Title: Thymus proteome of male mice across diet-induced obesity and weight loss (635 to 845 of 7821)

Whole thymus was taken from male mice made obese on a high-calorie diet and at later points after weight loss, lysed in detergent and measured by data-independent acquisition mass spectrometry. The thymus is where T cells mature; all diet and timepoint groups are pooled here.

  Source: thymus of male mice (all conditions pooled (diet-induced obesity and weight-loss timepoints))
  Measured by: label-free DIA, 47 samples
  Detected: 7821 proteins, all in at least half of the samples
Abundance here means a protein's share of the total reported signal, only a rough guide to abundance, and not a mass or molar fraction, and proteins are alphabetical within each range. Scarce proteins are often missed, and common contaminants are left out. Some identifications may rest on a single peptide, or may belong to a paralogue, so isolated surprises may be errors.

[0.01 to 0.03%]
  Acaca (Acetyl-CoA carboxylase 1)
  Acin1 (Apoptotic chromatin condensation inducer in the nucleus)
  Acp1 (Low molecular weight phosphotyrosine protein phosphatase)
  Acyp1 (Acylphosphatase-1)
  Adrm1 (Proteasomal ubiquitin receptor ADRM1)
  Adss2 (Adenylosuccinate synthetase isozyme 2)
  Ahsa1 (Activator of 90 kDa heat shock protein ATPase homolog 1)
  Aimp1 (Aminoacyl tRNA synthase complex-interacting multifunctional protein 1)
  Aldh3a2 (Aldehyde dehydrogenase family 3 member A2)
  Anxa4 (Annexin A4)
  Ap2m1 (AP-2 complex subunit mu)
  Api5 (Apoptosis inhibitor 5)
  Apoa4 (Apolipoprotein A-IV)
  Apoe (Apolipoprotein E)
  Arcn1 (Coatomer subunit delta)
  Arhgap1 (Rho GTPase-activating protein 1)
  Arl8a (ADP-ribosylation factor-like protein 8A)
  Arpc5l (Actin-related protein 2/3 complex subunit 5-like protein)
  Asah1 (Acid ceramidase)
  Atp2a1 (Sarcoplasmic/endoplasmic reticulum calcium ATPase 1)
  Atp2a2 (Sarcoplasmic/endoplasmic reticulum calcium ATPase 2)
  Atp6v1a (V-type proton ATPase catalytic subunit A)
  Atp6v1b2 (V-type proton ATPase subunit B, brain isoform)
  Bgn (Biglycan)
  Bsg (Basigin)
  Bzw1 (eIF5-mimic protein 2)
  C1qbp (Complement component 1 Q subcomponent-binding protein, mitochondrial)
  Cacybp (Calcyclin-binding protein)
  Cad (Multifunctional protein CAD)
  Cat (Catalase)
  Cavin1 (Caveolae-associated protein 1)
  Cbl (E3 ubiquitin-protein ligase CBL)
  Cbr1 (Carbonyl reductase [NADPH] 1)
  Cbx1 (Chromobox protein homolog 1)
  Cd74 (H-2 class II histocompatibility antigen gamma chain)
  Cdc37 (Hsp90 co-chaperone Cdc37)
  Chmp4b (Charged multivesicular body protein 4b)
  Clta (Clathrin light chain A)
  Cnn3 (Calponin-3)
  Col4a2 (Collagen alpha-2(IV) chain)
  Copa (Coatomer subunit alpha)
  Cox6b1 (Cytochrome c oxidase subunit 6B1)
  Cpa3 (Mast cell carboxypeptidase A)
  Cpne1 (Copine-1)
  Csprs (Component of Sp100-rs)
  Ctnnbl1 (Beta-catenin-like protein 1)
  Ctss (Cathepsin S)
  Ctsz (Cathepsin Z)
  Ddt (D-dopachrome decarboxylase)
  Ddx1 (ATP-dependent RNA helicase DDX1)
  Dnaja1 (DnaJ homolog subfamily A member 1)
  Dnpep (Aspartyl aminopeptidase)
  Dntt (DNA nucleotidylexotransferase)
  Echdc1 (Ethylmalonyl-CoA decarboxylase)
  Echs1 (Enoyl-CoA hydratase, mitochondrial)
  Eci1 (Enoyl-CoA delta isomerase 1, mitochondrial)
  Edf1 (Endothelial differentiation-related factor 1)
  Ehd3 (EH domain-containing protein 3)
  Eif1b (Eukaryotic translation initiation factor 1b)
  Eif2s3y (Eukaryotic translation initiation factor 2 subunit 3, Y-linked)
  Eif3d (Eukaryotic translation initiation factor 3 subunit D)
  Eif3g (Eukaryotic translation initiation factor 3 subunit G)
  Erp29 (Endoplasmic reticulum resident protein 29)
  Etf1 (Eukaryotic peptide chain release factor subunit 1)
  Etfdh (Electron transfer flavoprotein-ubiquinone oxidoreductase, mitochondrial)
  Fis1 (Mitochondrial fission 1 protein)
  Fmnl1 (Formin-like protein 1)
  G3bp1 (Ras GTPase-activating protein-binding protein 1)
  Galk1 (Galactokinase)
  Gars1 (Glycine--tRNA ligase)
  Gart (Trifunctional purine biosynthetic protein adenosine-3)
  Gclm (Glutamate--cysteine ligase regulatory subunit)
  Gimap4 (GTPase IMAP family member 4)
  Glod4 (Glyoxalase domain-containing protein 4)
  Glrx3 (Glutaredoxin-3)
  Gmfg (Glia maturation factor gamma)
  Gmps (GMP synthase [glutamine-hydrolyzing])
  Gnai3 (Guanine nucleotide-binding protein G(i) subunit alpha-3)
  Grb2 (Growth factor receptor-bound protein 2)
  Gsr (Glutathione reductase, mitochondrial)
  Hexb (Beta-hexosaminidase subunit beta)
  Hkdc1 (Hexokinase HKDC1)
  Hmga1 (High mobility group protein HMG-I/HMG-Y)
  Hmgb3 (High mobility group protein B3)
  Hspa1b/Hspa1a (Heat shock 70 kDa protein 1B)
  Idh1 (Isocitrate dehydrogenase [NADP] cytoplasmic)
  Ilf2 (Interleukin enhancer-binding factor 2)
  Ilf3 (Interleukin enhancer-binding factor 3)
  Immt (MICOS complex subunit Mic60)
  Impa1 (Inositol monophosphatase 1)
  Inmt (Indolethylamine N-methyltransferase)
  Ipo5 (Importin-5)
  Isoc1 (Isochorismatase domain-containing protein 1)
  Ivd (Isovaleryl-CoA dehydrogenase, mitochondrial)
  Jchain (Immunoglobulin J chain)
  Kars1 (Lysine--tRNA ligase)
  Lamp2 (Lysosome-associated membrane glycoprotein 2)
  Limd2 (LIM domain-containing protein 2)
  Lsm2 (U6 snRNA-associated Sm-like protein LSm2)
  Lsm4 (U6 snRNA-associated Sm-like protein LSm4)
  Lsm8 (U6 snRNA-associated Sm-like protein LSm8)
  Mapre1 (Microtubule-associated protein RP/EB family member 1)
  Mat2a (S-adenosylmethionine synthase isoform type-2)
  Mcm6 (DNA replication licensing factor MCM6)
  Mrpl12 (Large ribosomal subunit protein bL12m)
  Mtpn (Myotrophin)
  Nampt (Nicotinamide phosphoribosyltransferase)
  Nars1 (Asparagine--tRNA ligase, cytoplasmic)
  Naxe (NAD(P)H-hydrate epimerase)
  Ndufa2 (NADH dehydrogenase [ubiquinone] 1 alpha subcomplex subunit 2)
  Ndufa9 (NADH dehydrogenase [ubiquinone] 1 alpha subcomplex subunit 9, mitochondrial)
  Ndufb11 (NADH dehydrogenase [ubiquinone] 1 beta subcomplex subunit 11, mitochondrial)
  Ndufb5 (NADH dehydrogenase [ubiquinone] 1 beta subcomplex subunit 5, mitochondrial)
  Ndufb8 (NADH dehydrogenase [ubiquinone] 1 beta subcomplex subunit 8, mitochondrial)
  Ndufs2 (NADH dehydrogenase [ubiquinone] iron-sulfur protein 2, mitochondrial)
  Ndufv1 (NADH dehydrogenase [ubiquinone] flavoprotein 1, mitochondrial)
  Ndufv2 (NADH dehydrogenase [ubiquinone] flavoprotein 2, mitochondrial)
  Nop58 (Nucleolar protein 58)
  Nsfl1c (NSFL1 cofactor p47)
  Nudt21 (Cleavage and polyadenylation specificity factor subunit 5)
  Otub1 (Ubiquitin thioesterase OTUB1)
  P01864 (Ig gamma-2A chain C region secreted form)
  P06330 (Ig heavy chain V region AC38 205.12)
  Pabpn1 (Polyadenylate-binding protein 2)
  Pdia4 (Protein disulfide-isomerase A4)
  Pfkl (ATP-dependent 6-phosphofructokinase, liver type)
  Pgrmc1 (Membrane-associated progesterone receptor component 1)
  Pih1d2 (PIH1 domain-containing protein 2)
  Pnp (Purine nucleoside phosphorylase)
  Polr2a (DNA-directed RNA polymerase II subunit RPB1)
  Ppt1 (Palmitoyl-protein thioesterase 1)
  Prpf19 (Pre-mRNA-processing factor 19)
  Prpf8 (Pre-mRNA-processing-splicing factor 8)
  Psip1 (PC4 and SFRS1-interacting protein)
  Psmb4 (Proteasome subunit beta type-4)
  Psmc1 (26S proteasome regulatory subunit 4)
  Psmc2 (26S proteasome regulatory subunit 7)
  Psmc6 (26S proteasome regulatory subunit 10B)
  Psmd11 (26S proteasome non-ATPase regulatory subunit 11)
  Psmd13 (26S proteasome non-ATPase regulatory subunit 13)
  Psmd4 (26S proteasome non-ATPase regulatory subunit 4)
  Psmd6 (26S proteasome non-ATPase regulatory subunit 6)
  Ptms (Parathymosin)
  Puf60 (Poly(U)-binding-splicing factor PUF60)
  Pycard (Apoptosis-associated speck-like protein containing a CARD)
  Rab14 (Ras-related protein Rab-14)
  Raly (RNA-binding protein Raly)
  Rbm39 (RNA-binding protein 39)
  Rbm8a (RNA-binding protein 8A)
  Rcc1 (Regulator of chromosome condensation)
  Rnps1 (RNA-binding protein with serine-rich domain 1)
  Rpa1 (Replication protein A 70 kDa DNA-binding subunit)
  Rpl10 (Large ribosomal subunit protein uL16)
  Rpl39 (Large ribosomal subunit protein eL39)
  Rpn2 (Dolichyl-diphosphooligosaccharide--protein glycosyltransferase subunit 2)
  Rps27l (Small ribosomal subunit protein eS27-like)
  Rrm1 (Ribonucleoside-diphosphate reductase large subunit)
  Ruvbl1 (RuvB-like 1)
  Ruvbl2 (RuvB-like 2)
  Sart3 (Spliceosome associated factor 3, U4/U6 recycling protein)
  Sash3 (SAM and SH3 domain-containing protein 3)
  Sec11a (Signal peptidase complex catalytic subunit SEC11A)
  Sec61b (Protein transport protein Sec61 subunit beta)
  Selenbp1 (Methanethiol oxidase)
  Septin1 (Septin-1)
  Serpina1d (Alpha-1-antitrypsin 1-4)
  Serpina3m (Serine protease inhibitor A3M)
  Setd3 (Actin-histidine N-methyltransferase)
  Sf1 (Splicing factor 1)
  Sf3b3 (Splicing factor 3B subunit 3)
  Sfxn1 (Sideroflexin-1)
  Sh3bgrl (Adapter Sh3bgrl)
  Slc25a1 (Tricarboxylate transport protein, mitochondrial)
  Slc4a1 (Band 3 anion transport protein)
  Smarcc1 (SWI/SNF complex subunit SMARCC1)
  Smc1a (Structural maintenance of chromosomes protein 1A)
  Snd1 (Staphylococcal nuclease domain-containing protein 1)
  Snrnp200 (U5 small nuclear ribonucleoprotein 200 kDa helicase)
  Snrnp40 (U5 small nuclear ribonucleoprotein 40 kDa protein)
  Snrnp70 (U1 small nuclear ribonucleoprotein 70 kDa)
  Snrpa (U1 small nuclear ribonucleoprotein A)
  Snrpb2 (U2 small nuclear ribonucleoprotein B'')
  Snrpg (Small nuclear ribonucleoprotein G)
  Snu13 (NHP2-like protein 1)
  Spn (Leukosialin)
  Srm (Spermidine synthase)
  Srrt (Serrate RNA effector molecule homolog)
  Ssr1 (Translocon-associated protein subunit alpha)
  Ssr4 (Translocon-associated protein subunit delta)
  Ssrp1 (FACT complex subunit SSRP1)
  Stat5b (Signal transducer and activator of transcription 5B)
  Syngr2 (Synaptogyrin-2)
  Tagln (Transgelin)
  Tcof1 (Treacle protein)
  Themis (Protein THEMIS)
  Tia1 (Cytotoxic granule associated RNA binding protein TIA1)
  Tlr13 (Toll-like receptor 13)
  Top1 (DNA topoisomerase 1)
  Tpp2 (Tripeptidyl-peptidase 2)
  Tra2b (Transformer-2 protein homolog beta)
  Tsn (Translin)
  Tuba3a (Tubulin alpha-3 chain)
  Ube2v1 (Ubiquitin-conjugating enzyme E2 variant 1)
  Uchl3 (Ubiquitin carboxyl-terminal hydrolase isozyme L3)
  Ucp1 (Mitochondrial brown fat uncoupling protein 1)
  Uggt1 (UDP-glucose:glycoprotein glucosyltransferase 1)
  Uqcr10 (Cytochrome b-c1 complex subunit 9)
  Vapb (Vesicle-associated membrane protein-associated protein B)
  Vcl (Vinculin)
  Vps35 (Vacuolar protein sorting-associated protein 35)
  Ybx1 (Y-box-binding protein 1)